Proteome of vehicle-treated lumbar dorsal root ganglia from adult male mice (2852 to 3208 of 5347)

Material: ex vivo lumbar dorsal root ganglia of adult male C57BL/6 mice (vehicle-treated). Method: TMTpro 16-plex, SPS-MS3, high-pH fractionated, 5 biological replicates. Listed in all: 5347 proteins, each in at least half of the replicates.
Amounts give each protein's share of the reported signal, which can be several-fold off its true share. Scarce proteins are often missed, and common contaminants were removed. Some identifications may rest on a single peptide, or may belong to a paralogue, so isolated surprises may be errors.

| symbol | accession | protein | amount (ppm) |
| --- | --- | --- | --- |
| Ralgapb | Q8BQZ4 | Ral GTPase-activating protein subunit beta | 62 |
| Gart | Q64737 | Trifunctional purine biosynthetic protein adenosine-3 | 62 |
| Slc25a22 | Q9D6M3 | Mitochondrial glutamate carrier 1 | 62 |
| Slc30a1 | Q60738 | Proton-coupled zinc antiporter SLC30A1 | 62 |
| Prpf3 | Q922U1 | U4/U6 small nuclear ribonucleoprotein Prp3 | 62 |
| Cnrip1 | Q5M8N0 | CB1 cannabinoid receptor-interacting protein 1 | 62 |
| Pfdn5 | Q9WU28 | Prefoldin subunit 5 | 62 |
| Abcc1 | O35379 | Multidrug resistance-associated protein 1 | 62 |
| Smarcb1 | Q9Z0H3 | SWI/SNF-related matrix-associated actin-dependent regulator of chromatin subfamily B member 1 | 62 |
| Mul1 | Q8VCM5 | Mitochondrial ubiquitin ligase activator of NFKB 1 | 62 |
| Pgs1 | Q8BHF7 | CDP-diacylglycerol--glycerol-3-phosphate 3-phosphatidyltransferase, mitochondrial | 62 |
| Ccdc134 | Q8C7V8 | Coiled-coil domain-containing protein 134 | 62 |
| Cyb5b | Q9CQX2 | Cytochrome b5 type B | 62 |
| Ifit3 | Q64345 | Interferon-induced protein with tetratricopeptide repeats 3 | 62 |
| Cog2 | Q921L5 | Conserved oligomeric Golgi complex subunit 2 | 62 |
| Gamt | O35969 | Guanidinoacetate N-methyltransferase | 62 |
| Gsta4 | P24472 | Glutathione S-transferase A4 | 62 |
| Colgalt2 | Q6NVG7 | Procollagen galactosyltransferase 2 | 62 |
| Pin4 | Q9CWW6 | Peptidyl-prolyl cis-trans isomerase NIMA-interacting 4 | 62 |
| Ddhd1 | Q80YA3 | Phospholipase DDHD1 | 61 |
| Gpc6 | Q9R087 | Glypican-6 | 61 |
| Rtn4ip1 | Q924D0 | NAD(P)H oxidoreductase RTN4IP1, mitochondrial | 61 |
| Wbp11 | Q923D5 | WW domain-binding protein 11 | 61 |
| Eif4h | Q9WUK2 | Eukaryotic translation initiation factor 4H | 61 |
| Hectd1 | Q69ZR2 | E3 ubiquitin-protein ligase HECTD1 | 61 |
| Isoc2a | P85094 | Isochorismatase domain-containing protein 2A | 61 |
| Npc1 | O35604 | NPC intracellular cholesterol transporter 1 | 61 |
| Cpox | P36552 | Oxygen-dependent coproporphyrinogen-III oxidase, mitochondrial | 61 |
| Scn3b | Q8BHK2 | Sodium channel regulatory subunit beta-3 | 61 |
| Pdcl3 | Q8BVF2 | Phosducin-like protein 3 | 61 |
| Tusc3 | Q8BTV1 | Dolichyl-diphosphooligosaccharide--protein glycosyltransferase subunit TUSC3 | 61 |
| Scn9a | Q62205 | Sodium channel protein type 9 subunit alpha | 61 |
| Mrpl10 | Q3TBW2 | Large ribosomal subunit protein uL10m | 61 |
| Chmp1a | Q921W0 | Charged multivesicular body protein 1a | 61 |
| Srp9 | P49962 | Signal recognition particle 9 kDa protein | 61 |
| Gbe1 | Q9D6Y9 | 1,4-alpha-glucan-branching enzyme | 61 |
| Shroom2 | A2ALU4 | Protein Shroom2 | 61 |
| Cstb | Q62426 | Cystatin-B | 61 |
| Fam120c | Q8C3F2 | Constitutive coactivator of PPAR-gamma-like protein 2 | 61 |
| Vars2 | Q3U2A8 | Valine--tRNA ligase, mitochondrial | 61 |
| Tollip | Q9QZ06 | Toll-interacting protein | 60 |
| Tspan18 | Q80WR1 | Tetraspanin-18 | 60 |
| Nop58 | Q6DFW4 | Nucleolar protein 58 | 60 |
| Dpm1 | O70152 | Dolichol-phosphate mannosyltransferase subunit 1 | 60 |
| Vbp1 | P61759 | Prefoldin subunit 3 | 60 |
| Cdc42ep1 | Q91W92 | Cdc42 effector protein 1 | 60 |
| Plod1 | Q9R0E2 | Procollagen-lysine,2-oxoglutarate 5-dioxygenase 1 | 60 |
| Slc2a1 | P17809 | Solute carrier family 2, facilitated glucose transporter member 1 | 60 |
| Amigo1 | Q80ZD8 | Amphoterin-induced protein 1 | 60 |
| Rps5 | P97461 | Small ribosomal subunit protein uS7 | 60 |
| Rufy1 | Q8BIJ7 | RUN and FYVE domain-containing protein 1 | 60 |
| Tmco3 | Q8BH01 | Transmembrane and coiled-coil domain-containing protein 3 | 60 |
| Gosr2 | O35166 | Golgi SNAP receptor complex member 2 | 60 |
| Vps39 | Q8R5L3 | Vam6/Vps39-like protein | 60 |
| Tars2 | Q3UQ84 | Threonine--tRNA ligase, mitochondrial | 60 |
| Pld3 | O35405 | 5'-3' exonuclease PLD3 | 60 |
| Glyr1 | Q922P9 | Cytokine-like nuclear factor N-PAC | 60 |
| Ppp1r21 | Q3TDD9 | Protein phosphatase 1 regulatory subunit 21 | 60 |
| Hsbp1 | Q9CQZ1 | Heat shock factor-binding protein 1 | 60 |
| Rbbp9 | O88851 | Serine hydrolase RBBP9 | 60 |
| Rab27b | Q99P58 | Ras-related protein Rab-27B | 60 |
| Necap1 | Q9CR95 | Adaptin ear-binding coat-associated protein 1 | 60 |
| Wasf1 | Q8R5H6 | Actin-binding protein WASF1 | 60 |
| Mboat7 | Q8CHK3 | Membrane-bound acylglycerophosphatidylinositol O-acyltransferase MBOAT7 | 60 |
| Tubb2b | Q9CWF2 | Tubulin beta-2B chain | 60 |
| Iah1 | Q9DB29 | Isoamyl acetate-hydrolyzing esterase 1 homolog | 60 |
| Mfge8 | P21956 | Lactadherin | 59 |
| Hspbp1 | Q99P31 | Hsp70-binding protein 1 | 59 |
| Samd8 | Q9DA37 | Sphingomyelin synthase-related protein 1 | 59 |
| Pdcd6 | P12815 | Programmed cell death protein 6 | 59 |
| Stx5 | Q8K1E0 | Syntaxin-5 | 59 |
| Tmtc3 | Q8BRH0 | Protein O-mannosyl-transferase TMTC3 | 59 |
| Snx14 | Q8BHY8 | Sorting nexin-14 | 59 |
| C4b | P01029 | Complement C4-B | 59 |
| Arf5 | P84084 | ADP-ribosylation factor 5 | 59 |
| Scn10a | Q6QIY3 | Sodium channel protein type 10 subunit alpha | 59 |
| Q9CYI0 | Q9CYI0 | Protein Njmu-R1 | 59 |
| Tex264 | E9Q137 | Testis-expressed protein 264 homolog | 59 |
| Slc39a7 | Q31125 | Zinc transporter SLC39A7 | 59 |
| Lamtor3 | O88653 | Ragulator complex protein LAMTOR3 | 59 |
| Rabgap1l | A6H6A9 | Rab GTPase-activating protein 1-like | 59 |
| Csnk2a2 | O54833 | Casein kinase II subunit alpha' | 58 |
| Sil1 | Q9EPK6 | Nucleotide exchange factor SIL1 | 58 |
| Manba | Q8K2I4 | Beta-mannosidase | 58 |
| Farp2 | Q91VS8 | FERM, ARHGEF and pleckstrin domain-containing protein 2 | 58 |
| Nfu1 | Q9QZ23 | NFU1 iron-sulfur cluster scaffold homolog, mitochondrial | 58 |
| Jagn1 | Q5XKN4 | Protein jagunal homolog 1 | 58 |
| Golga1 | Q9CW79 | Golgin subfamily A member 1 | 58 |
| Dynlrb1 | P62627 | Dynein light chain roadblock-type 1 | 58 |
| Slc6a17 | Q8BJI1 | Sodium-dependent neutral amino acid transporter SLC6A17 | 58 |
| Cdh13 | Q9WTR5 | Cadherin-13 | 58 |
| Ethe1 | Q9DCM0 | Persulfide dioxygenase ETHE1, mitochondrial | 58 |
| Arhgef17 | Q80U35 | Rho guanine nucleotide exchange factor 17 | 58 |
| Psd3 | Q2PFD7 | PH and SEC7 domain-containing protein 3 | 58 |
| Tdrd3 | Q91W18 | Tudor domain-containing protein 3 | 58 |
| Sord | Q64442 | Sorbitol dehydrogenase | 58 |
| Fbln1 | Q08879 | Fibulin-1 | 58 |
| Slc43a1 | Q8BSM7 | Large neutral amino acids transporter small subunit 3 | 58 |
| Msx3 | P70354 | Homeobox protein MSX-3 | 58 |
| Baiap2 | Q8BKX1 | BAR/IMD domain-containing adapter protein 2 | 58 |
| Ptpmt1 | Q66GT5 | Phosphatidylglycerophosphatase and protein-tyrosine phosphatase 1 | 58 |
| Gpc1 | Q9QZF2 | Glypican-1 | 58 |
| Gstt1 | Q64471 | Glutathione S-transferase theta-1 | 57 |
| Gpr107 | Q8BUV8 | Protein GPR107 | 57 |
| Tnr | Q8BYI9 | Tenascin-R | 57 |
| Rabgef1 | Q9JM13 | Rab5 GDP/GTP exchange factor | 57 |
| Tmf1 | B9EKI3 | TATA element modulatory factor | 57 |
| Fahd1 | Q8R0F8 | Oxaloacetate tautomerase FAHD1, mitochondrial | 57 |
| Pgrmc1 | O55022 | Membrane-associated progesterone receptor component 1 | 57 |
| Sos1 | Q62245 | Son of sevenless homolog 1 | 57 |
| Pnkd | Q69ZP3 | Probable thioesterase PNKD | 57 |
| Yipf4 | Q8C407 | Protein YIPF4 | 57 |
| Golga5 | Q9QYE6 | Golgin subfamily A member 5 | 57 |
| Pik3r1 | P26450 | Phosphatidylinositol 3-kinase regulatory subunit alpha | 57 |
| Vps16 | Q920Q4 | Vacuolar protein sorting-associated protein 16 homolog | 57 |
| Abhd10 | Q6PE15 | Palmitoyl-protein thioesterase ABHD10, mitochondrial | 57 |
| Lyar | Q08288 | Cell growth-regulating nucleolar protein | 57 |
| Tdrkh | Q80VL1 | Tudor and KH domain-containing protein | 57 |
| Ccser2 | Q3UHI0 | Serine-rich coiled-coil domain-containing protein 2 | 57 |
| Gca | Q8VC88 | Grancalcin | 56 |
| Ptk2 | P34152 | Focal adhesion kinase 1 | 56 |
| Trpv2 | Q9WTR1 | Transient receptor potential cation channel subfamily V member 2 | 56 |
| Oxa1l | Q8BGA9 | Mitochondrial inner membrane protein OXA1L | 56 |
| Tmlhe | Q91ZE0 | Trimethyllysine dioxygenase, mitochondrial | 56 |
| Isca2 | Q9DCB8 | Iron-sulfur cluster assembly 2 homolog, mitochondrial | 56 |
| Rhobtb3 | Q9CTN4 | Rho-related BTB domain-containing protein 3 | 56 |
| Arf4 | P61750 | ADP-ribosylation factor 4 | 56 |
| Rabggtb | P53612 | Geranylgeranyl transferase type-2 subunit beta | 56 |
| Apba1 | B2RUJ5 | Amyloid-beta A4 precursor protein-binding family A member 1 | 56 |
| Il6st | Q00560 | Interleukin-6 receptor subunit beta | 56 |
| Commd5 | Q8R395 | COMM domain-containing protein 5 | 56 |
| Rap1gap2 | Q5SVL6 | Rap1 GTPase-activating protein 2 | 56 |
| Abcc5 | Q9R1X5 | ATP-binding cassette sub-family C member 5 | 56 |
| Prkacb | P68181 | cAMP-dependent protein kinase catalytic subunit beta | 56 |
| Osbpl10 | S4R1M9 | Oxysterol-binding protein-related protein 10 | 56 |
| Actr1b | Q8R5C5 | Beta-centractin | 56 |
| Mindy3 | Q9CV28 | Ubiquitin carboxyl-terminal hydrolase MINDY-3 | 56 |
| Bet1l | O35153 | BET1-like protein | 56 |
| Cd55 | Q61475 | Complement decay-accelerating factor, GPI-anchored | 56 |
| C2cd2l | Q80X80 | Phospholipid transfer protein C2CD2L | 56 |
| Sqstm1 | Q64337 | Sequestosome-1 | 56 |
| Enah | Q03173 | Protein enabled homolog | 56 |
| Srsf4 | Q8VE97 | Serine/arginine-rich splicing factor 4 | 56 |
| Afg1l | Q3V384 | AFG1-like ATPase | 56 |
| Hmgn2 | P09602 | Non-histone chromosomal protein HMG-17 | 56 |
| Scd1 | P13516 | Acyl-CoA desaturase 1 | 56 |
| Fa2h | Q5MPP0 | Fatty acid 2-hydroxylase | 55 |
| Galk1 | Q9R0N0 | Galactokinase | 55 |
| Pygl | Q9ET01 | Glycogen phosphorylase, liver form | 55 |
| Anks1a | P59672 | Ankyrin repeat and SAM domain-containing protein 1A | 55 |
| Scly | Q9JLI6 | Selenocysteine lyase | 55 |
| Kifbp | Q6ZPU9 | KIF-binding protein | 55 |
| Comt | O88587 | Catechol O-methyltransferase | 55 |
| Alg5 | Q9DB25 | Dolichyl-phosphate beta-glucosyltransferase | 55 |
| Syvn1 | Q9DBY1 | E3 ubiquitin-protein ligase synoviolin | 55 |
| Adgre5 | Q9Z0M6 | Adhesion G protein-coupled receptor E5 | 55 |
| Inpp4a | Q9EPW0 | Inositol polyphosphate-4-phosphatase type I A | 55 |
| Znf22 | Q9ERU3 | Zinc finger protein 22 | 55 |
| Blvra | Q9CY64 | Biliverdin reductase A | 55 |
| Entpd4 | Q9DBT4 | Ectonucleoside triphosphate diphosphohydrolase 4 | 55 |
| Porcn | Q9JJJ7 | Protein-serine O-palmitoleoyltransferase porcupine | 55 |
| Map7d1 | A2AJI0 | MAP7 domain-containing protein 1 | 55 |
| Hnrnpll | Q921F4 | Heterogeneous nuclear ribonucleoprotein L-like | 55 |
| Ankmy2 | Q3TPE9 | Ankyrin repeat and MYND domain-containing protein 2 | 55 |
| Polr2a | P08775 | DNA-directed RNA polymerase II subunit RPB1 | 55 |
| Nfic | P70255 | Nuclear factor 1 C-type | 55 |
| Gapvd1 | Q6PAR5 | GTPase-activating protein and VPS9 domain-containing protein 1 | 55 |
| H1-1 | P43275 | Histone H1.1 | 55 |
| Nagk | Q9QZ08 | N-acetyl-D-glucosamine kinase | 55 |
| Pabpn1 | Q8CCS6 | Polyadenylate-binding protein 2 | 55 |
| Gc | P21614 | Vitamin D-binding protein | 55 |
| Trappc3 | O55013 | Trafficking protein particle complex subunit 3 | 55 |
| Eloc | P83940 | Elongin-C | 55 |
| Nucks1 | Q80XU3 | Nuclear ubiquitous casein and cyclin-dependent kinase substrate 1 | 55 |
| Itpr1 | P11881 | Inositol 1,4,5-trisphosphate-gated calcium channel ITPR1 | 55 |
| Oxsm | Q9D404 | 3-oxoacyl-[acyl-carrier-protein] synthase, mitochondrial | 55 |
| Prpsap2 | Q8R574 | Phosphoribosyl pyrophosphate synthase-associated protein 2 | 54 |
| Hccs | P53702 | Holocytochrome c-type synthase | 54 |
| Isoc1 | Q91V64 | Isochorismatase domain-containing protein 1 | 54 |
| Rufy2 | Q8R4C2 | RUN and FYVE domain-containing protein 2 | 54 |
| Agap3 | Q8VHH5 | Arf-GAP with GTPase, ANK repeat and PH domain-containing protein 3 | 54 |
| Ptrh2 | Q8R2Y8 | Peptidyl-tRNA hydrolase 2, mitochondrial | 54 |
| Rbbp5 | Q8BX09 | Retinoblastoma-binding protein 5 | 54 |
| Th | P24529 | Tyrosine 3-monooxygenase | 54 |
| Chtop | Q9CY57 | Chromatin target of PRMT1 protein | 54 |
| Ocrl | Q6NVF0 | Inositol polyphosphate 5-phosphatase OCRL | 54 |
| Rusf1 | Q91W34 | RUS family member 1 | 54 |
| Lpcat1 | Q3TFD2 | Lysophosphatidylcholine acyltransferase 1 | 54 |
| Prkcq | Q02111 | Protein kinase C theta type | 54 |
| Mydgf | Q9CPT4 | Myeloid-derived growth factor | 54 |
| Ralbp1 | Q62172 | RalA-binding protein 1 | 54 |
| Ubr3 | Q5U430 | E3 ubiquitin-protein ligase UBR3 | 54 |
| Rida | P52760 | 2-iminobutanoate/2-iminopropanoate deaminase | 54 |
| Sh3bgrl2 | Q8BG73 | SH3 domain-binding glutamic acid-rich-like protein 2 | 54 |
| Col1a2 | Q01149 | Collagen alpha-2(I) chain | 54 |
| Trmu | Q9DAT5 | Mitochondrial tRNA-specific 2-thiouridylase 1 | 54 |
| Ccdc50 | Q810U5 | Coiled-coil domain-containing protein 50 | 54 |
| Hdgfl2 | Q3UMU9 | Hepatoma-derived growth factor-related protein 2 | 54 |
| Cpt1c | Q8BGD5 | Palmitoyl thioesterase CPT1C | 53 |
| Eri3 | Q8C460 | ERI1 exoribonuclease 3 | 53 |
| Stambp | Q9CQ26 | STAM-binding protein | 53 |
| Tm7sf2 | Q71KT5 | Delta(14)-sterol reductase TM7SF2 | 53 |
| Abhd4 | Q8VD66 | (Lyso)-N-acylphosphatidylethanolamine lipase | 53 |
| Camlg | P49070 | Guided entry of tail-anchored proteins factor CAMLG | 53 |
| Prodh | Q9WU79 | Proline dehydrogenase 1, mitochondrial | 53 |
| Gsto1 | O09131 | Glutathione S-transferase omega-1 | 53 |
| Naaa | Q9D7V9 | N-acylethanolamine-hydrolyzing acid amidase | 53 |
| Nqo2 | Q9JI75 | Ribosyldihydronicotinamide dehydrogenase [quinone] | 53 |
| Slit1 | Q80TR4 | Slit homolog 1 protein | 53 |
| Tial1 | P70318 | Nucleolysin TIAR | 53 |
| Nit2 | Q9JHW2 | Omega-amidase NIT2 | 53 |
| Elmod2 | Q8BGF6 | ELMO domain-containing protein 2 | 53 |
| Slc66a2 | Q80XM9 | Solute carrier family 66 member 2 | 53 |
| Man2a2 | Q8BRK9 | Alpha-mannosidase 2x | 53 |
| Phyhip | Q8K0S0 | Phytanoyl-CoA hydroxylase-interacting protein | 53 |
| Sv2a | Q9JIS5 | Synaptic vesicle glycoprotein 2A | 53 |
| Srrm2 | Q8BTI8 | Serine/arginine repetitive matrix protein 2 | 53 |
| Slc30a5 | Q8R4H9 | Proton-coupled zinc antiporter SLC30A5 | 53 |
| Parm1 | Q923D3 | Prostate androgen-regulated mucin-like protein 1 homolog | 53 |
| Atp2c1 | Q80XR2 | Calcium-transporting ATPase type 2C member 1 | 52 |
| Trim26 | Q99PN3 | Tripartite motif-containing protein 26 | 52 |
| C2cd2 | E9Q3C1 | C2 domain-containing protein 2 | 52 |
| Carhsp1 | Q9CR86 | Calcium-regulated heat stable protein 1 | 52 |
| Efl1 | Q8C0D5 | Elongation factor-like GTPase 1 | 52 |
| Timm29 | Q8BGX2 | Mitochondrial import inner membrane translocase subunit Tim29 | 52 |
| Pomgnt2 | Q8BW41 | Protein O-linked-mannose beta-1,4-N-acetylglucosaminyltransferase 2 | 52 |
| Lpcat2 | Q8BYI6 | Lysophosphatidylcholine acyltransferase 2 | 52 |
| Col6a2 | Q02788 | Collagen alpha-2(VI) chain | 52 |
| Selenom | Q8VHC3 | Selenoprotein M | 52 |
| Ncbp1 | Q3UYV9 | Nuclear cap-binding protein subunit 1 | 52 |
| F11r | O88792 | Junctional adhesion molecule A | 52 |
| Plcxd3 | Q8BLJ3 | PI-PLC X domain-containing protein 3 | 52 |
| Snap29 | Q9ERB0 | Synaptosomal-associated protein 29 | 52 |
| Tmem9b | Q9JJR8 | Transmembrane protein 9B | 52 |
| Zyx | Q62523 | Zyxin | 52 |
| Mrps6 | P58064 | Small ribosomal subunit protein bS6m | 52 |
| Use1 | Q9CQ56 | Vesicle transport protein USE1 | 51 |
| Wipf3 | P0C7L0 | WAS/WASL-interacting protein family member 3 | 51 |
| Chm | Q9QXG2 | Rab proteins geranylgeranyltransferase component A 1 | 51 |
| Ube3c | Q80U95 | Ubiquitin-protein ligase E3C | 51 |
| U2surp | Q6NV83 | U2 snRNP-associated SURP motif-containing protein | 51 |
| Bag2 | Q91YN9 | BAG family molecular chaperone regulator 2 | 51 |
| Pnp | P23492 | Purine nucleoside phosphorylase | 51 |
| Sh3bgrl3 | Q91VW3 | SH3 domain-binding glutamic acid-rich-like protein 3 | 51 |
| Arsb | P50429 | Arylsulfatase B | 51 |
| Dlg2 | Q91XM9 | Disks large homolog 2 | 51 |
| Htra1 | Q9R118 | Serine protease HTRA1 | 51 |
| Gabpa | Q00422 | GA-binding protein alpha chain | 51 |
| Fads1 | Q920L1 | Acyl-CoA (8-3)-desaturase | 51 |
| Sec61b | Q9CQS8 | Protein transport protein Sec61 subunit beta | 51 |
| Pam | P97467 | Peptidyl-glycine alpha-amidating monooxygenase | 51 |
| Slc20a2 | Q80UP8 | Sodium-dependent phosphate transporter 2 | 51 |
| Afdn | Q9QZQ1 | Afadin | 51 |
| Pdgfrb | P05622 | Platelet-derived growth factor receptor beta | 51 |
| Bod1 | Q5SQY2 | Biorientation of chromosomes in cell division protein 1 | 51 |
| Grhpr | Q91Z53 | Glyoxylate reductase/hydroxypyruvate reductase | 51 |
| Wdr48 | Q8BH57 | WD repeat-containing protein 48 | 51 |
| Igsf8 | Q8R366 | Immunoglobulin superfamily member 8 | 51 |
| Hmgcr | Q01237 | 3-hydroxy-3-methylglutaryl-coenzyme A reductase | 51 |
| Pex3 | Q9QXY9 | Peroxisomal biogenesis factor 3 | 51 |
| Aldh1b1 | Q9CZS1 | Aldehyde dehydrogenase X, mitochondrial | 51 |
| Kng1 | O08677 | Kininogen-1 | 51 |
| Kgd4 | Q9CQX8 | Alpha-ketoglutarate dehydrogenase component 4 | 51 |
| Fmn2 | Q9JL04 | Formin-2 | 51 |
| Pggt1b | Q8BUY9 | Geranylgeranyl transferase type-1 subunit beta | 51 |
| Tvp23b | Q9D8T4 | Golgi apparatus membrane protein TVP23 homolog B | 51 |
| Nxf1 | Q99JX7 | Nuclear RNA export factor 1 | 51 |
| Dhps | Q3TXU5 | Deoxyhypusine synthase | 50 |
| Armcx3 | Q8BHS6 | Armadillo repeat-containing X-linked protein 3 | 50 |
| Pnpla8 | Q8K1N1 | Calcium-independent phospholipase A2-gamma | 50 |
| Macrod1 | Q922B1 | ADP-ribose glycohydrolase MACROD1 | 50 |
| Fxyd2 | Q04646 | Sodium/potassium-transporting ATPase subunit gamma | 50 |
| Faf1 | P54731 | FAS-associated factor 1 | 50 |
| Kcnab1 | P63143 | Voltage-gated potassium channel subunit beta-1 | 50 |
| Gyg1 | Q9R062 | Glycogenin-1 | 50 |
| Bnip1 | Q6QD59 | Vesicle transport protein SEC20 | 50 |
| Vkorc1l1 | Q6TEK5 | Vitamin K epoxide reductase complex subunit 1-like protein 1 | 50 |
| Plxnd1 | Q3UH93 | Plexin-D1 | 50 |
| Dhx29 | Q6PGC1 | ATP-dependent RNA helicase DHX29 | 50 |
| Akt3 | Q9WUA6 | RAC-gamma serine/threonine-protein kinase | 50 |
| Dpp9 | Q8BVG4 | Dipeptidyl peptidase 9 | 50 |
| Asap2 | Q7SIG6 | Arf-GAP with SH3 domain, ANK repeat and PH domain-containing protein 2 | 50 |
| Supv3l1 | Q80YD1 | ATP-dependent RNA helicase SUPV3L1, mitochondrial | 50 |
| Nup133 | Q8R0G9 | Nuclear pore complex protein Nup133 | 50 |
| Sorbs3 | Q9R1Z8 | Vinexin | 50 |
| Vps33b | P59016 | Vacuolar protein sorting-associated protein 33B | 50 |
| Tmem254 | P0DN89 | Transmembrane protein 254 | 50 |
| Zdhhc3 | Q8R173 | Palmitoyltransferase ZDHHC3 | 50 |
| Mrs2 | Q5NCE8 | Magnesium transporter MRS2 homolog, mitochondrial | 50 |
| Igsf3 | Q6ZQA6 | Immunoglobulin superfamily member 3 | 50 |
| Mkrn2 | Q9ERV1 | E3 ubiquitin-protein ligase makorin-2 | 50 |
| Tmem120a | Q8C1E7 | Transmembrane protein 120A | 50 |
| Fads6 | Q80UG1 | Fatty acid desaturase 6 | 49 |
| Kcnip3 | Q9QXT8 | Calsenilin | 49 |
| Ecsit | Q9QZH6 | Evolutionarily conserved signaling intermediate in Toll pathway, mitochondrial | 49 |
| Tmed3 | Q78IS1 | Transmembrane emp24 domain-containing protein 3 | 49 |
| Mrpl53 | Q9D1H8 | Large ribosomal subunit protein mL53 | 49 |
| Scin | Q60604 | Scinderin | 49 |
| Dpp10 | Q6NXK7 | Inactive dipeptidyl peptidase 10 | 49 |
| Chmp1b2 | Q9CQD4 | Charged multivesicular body protein 1B2 | 49 |
| Ca14 | Q9WVT6 | Carbonic anhydrase 14 | 49 |
| Commd3 | Q63829 | COMM domain-containing protein 3 | 49 |
| Eif2b5 | Q8CHW4 | Translation initiation factor eIF2B subunit epsilon | 49 |
| Gstm2 | P15626 | Glutathione S-transferase Mu 2 | 49 |
| Cdv3 | Q4VAA2 | Protein CDV3 | 49 |
| Pdk1 | Q8BFP9 | [Pyruvate dehydrogenase (acetyl-transferring)] kinase isozyme 1, mitochondrial | 49 |
| Flad1 | Q8R123 | FAD synthase | 49 |
| Gde1 | Q9JL56 | Glycerophosphodiester phosphodiesterase 1 | 49 |
| Ptgr2 | Q8VDQ1 | Prostaglandin reductase 2 | 49 |
| Fth1 | P09528 | Ferritin heavy chain | 49 |
| Bax | Q07813 | Apoptosis regulator BAX | 49 |
| Gcc1 | Q9D4H2 | GRIP and coiled-coil domain-containing protein 1 | 49 |
| Mpp2 | Q9WV34 | MAGUK p55 subfamily member 2 | 49 |
| Dhh | Q61488 | Desert hedgehog protein | 49 |
| Gpr37l1 | Q99JG2 | G-protein coupled receptor 37-like 1 | 49 |
| Mrpl15 | Q9CPR5 | Large ribosomal subunit protein uL15m | 48 |
| Znf263 | Q8CF60 | Zinc finger protein 263 | 48 |
| Alad | P10518 | Delta-aminolevulinic acid dehydratase | 48 |
| Wasf3 | Q8VHI6 | Actin-binding protein WASF3 | 48 |
| Decr2 | Q9WV68 | Peroxisomal 2,4-dienoyl-CoA reductase [(3E)-enoyl-CoA-producing] | 48 |
| Bcs1l | Q9CZP5 | Mitochondrial chaperone BCS1 | 48 |
| Scn4b | Q7M729 | Sodium channel regulatory subunit beta-4 | 48 |
| Stard3nl | Q9DCI3 | STARD3 N-terminal-like protein | 48 |
| Rpl34 | Q9D1R9 | Large ribosomal subunit protein eL34 | 48 |
| Prrc2b | Q7TPM1 | Protein PRRC2B | 48 |
| Fga | E9PV24 | Fibrinogen alpha chain | 48 |
| Chmp2b | Q8BJF9 | Charged multivesicular body protein 2b | 48 |
| Pten | O08586 | Phosphatidylinositol 3,4,5-trisphosphate 3-phosphatase and dual-specificity protein phosphatase PTEN | 48 |
| Efnb1 | P52795 | Ephrin-B1 | 48 |
| Nfat5 | Q9WV30 | Nuclear factor of activated T-cells 5 | 48 |
| Mdp1 | Q9D967 | Magnesium-dependent phosphatase 1 | 48 |
| Cacna2d3 | Q9Z1L5 | Voltage-dependent calcium channel subunit alpha-2/delta-3 | 48 |
| Nrxn2 | E9Q7X7 | Neurexin-2 | 48 |
| Pitpnm1 | O35954 | Membrane-associated phosphatidylinositol transfer protein 1 | 47 |
| Postn | Q62009 | Periostin | 47 |
| Psmd9 | Q9CR00 | 26S proteasome non-ATPase regulatory subunit 9 | 47 |
| Nup85 | Q8R480 | Nuclear pore complex protein Nup85 | 47 |
| Tmem205 | Q91XE8 | Transmembrane protein 205 | 47 |
| Anp32b | Q9EST5 | Acidic leucine-rich nuclear phosphoprotein 32 family member B | 47 |
| Crppa | Q5RJG7 | D-ribitol-5-phosphate cytidylyltransferase | 47 |
| Clptm1l | Q8BXA5 | Lipid scramblase CLPTM1L | 47 |
| Selenot | P62342 | Thioredoxin reductase-like selenoprotein T | 47 |
| Washc1 | Q8VDD8 | WASH complex subunit 1 | 47 |
| Arl15 | Q8BGR6 | ADP-ribosylation factor-like protein 15 | 47 |
| Appl2 | Q8K3G9 | DCC-interacting protein 13-beta | 47 |
| Cracd | Q5PR69 | Capping protein-inhibiting regulator of actin dynamics | 47 |
| Acss1 | Q99NB1 | Acetyl-coenzyme A synthetase 2-like, mitochondrial | 47 |
| Zer1 | Q80ZJ6 | Protein zer-1 homolog | 47 |
| Coq7 | P97478 | NADPH-dependent 3-demethoxyubiquinone 3-hydroxylase, mitochondrial | 47 |
| Slc25a14 | Q9Z2B2 | Brain mitochondrial carrier protein 1 | 47 |
| Cpsf6 | Q6NVF9 | Cleavage and polyadenylation specificity factor subunit 6 | 47 |
| Cox7a1 | P56392 | Cytochrome c oxidase subunit 7A1, mitochondrial | 47 |
| Tsc22d3 | Q9Z2S7 | TSC22 domain family protein 3 | 47 |
| Ssr3 | Q9DCF9 | Translocon-associated protein subunit gamma | 47 |
| Lbr | Q3U9G9 | Delta(14)-sterol reductase LBR | 47 |
| Itih5 | Q8BJD1 | Inter-alpha-trypsin inhibitor heavy chain H5 | 47 |
| Rpl36 | P47964 | Large ribosomal subunit protein eL36 | 47 |